## Uncharacterized protein (TGGT1_286600), Toxoplasma gondii

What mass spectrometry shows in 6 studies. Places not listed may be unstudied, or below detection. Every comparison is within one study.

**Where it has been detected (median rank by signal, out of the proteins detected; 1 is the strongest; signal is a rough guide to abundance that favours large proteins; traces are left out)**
• tachyzoites; #720 of 4400 (3 studies, 610 to 950)
• cultured cells; #580 of 2600 (1 study)

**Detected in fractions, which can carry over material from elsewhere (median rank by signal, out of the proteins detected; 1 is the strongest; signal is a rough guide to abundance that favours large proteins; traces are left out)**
• tachyzoites, cytoskeleton; #230 of 980 (1 study)

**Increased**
• Toxoplasma gondii GT1 tachyzoites purified from infected human foreskin fibroblast cultures | iron depletion (deferoxamine) vs control | 1.5-fold (n=3)

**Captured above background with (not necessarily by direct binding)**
• streptavidin pull-downs from Toxoplasma gondii RH tachyzoites grown in human fibroblasts | FRM1-TurboID biotinylation vs parental strain without TurboID | quantified only in FRM1-TurboID (n=3)